Title: Toxoplasma gondii TGGT1_261240 Histone H3

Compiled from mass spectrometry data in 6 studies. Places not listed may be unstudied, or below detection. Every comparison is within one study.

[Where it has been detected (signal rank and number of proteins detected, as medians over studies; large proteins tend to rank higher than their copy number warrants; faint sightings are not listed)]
* tachyzoites	#58 of 4400 (3 studies, 50 to 260)
* cultured cells	#830 of 2600 (1 study)

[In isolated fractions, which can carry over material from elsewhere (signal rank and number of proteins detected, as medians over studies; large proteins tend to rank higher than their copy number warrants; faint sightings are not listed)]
* tachyzoites, vesicle-depleted supernatant	#8 of 510 (1 study)
* tachyzoites, exosomes	#13 of 320 (1 study)
* tachyzoites, secreted proteins	#37 of 610 (1 study)
* tachyzoites, ectosomes	#40 of 230 (1 study)

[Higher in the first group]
* cultured human cells; Toxoplasma gondii infection vs uninfected: quantified only in infected (n=6)